**Gallus gallus LOC112533501 – Uncharacterized protein**

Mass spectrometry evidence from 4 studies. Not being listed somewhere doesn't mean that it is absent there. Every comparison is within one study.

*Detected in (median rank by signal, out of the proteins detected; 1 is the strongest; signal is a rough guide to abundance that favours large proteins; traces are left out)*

- bursa of Fabricius (Gallus gallus with Reticuloendotheliosis virus) — no. 3700 of 5600 (1 study)

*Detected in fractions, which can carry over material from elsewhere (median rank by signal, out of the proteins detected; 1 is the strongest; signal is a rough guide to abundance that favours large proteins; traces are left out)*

- pectoralis major muscle, sarcoplasmic reticulum — no. 330 of 1700 (1 study)

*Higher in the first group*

- chondrogenic micromass cultures from chicken embryonic limb bud chondroprogenitor cells; day 6 vs day 1 of chondrogenic culture: 2.4x (n=3)

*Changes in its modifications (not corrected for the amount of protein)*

- S1086 phosphorylation (A0A3Q3ALM7): chicken embryos (blastoderm); diapause (cold storage at 16 °C for about a week) vs fresh: 1.4x higher (n=3)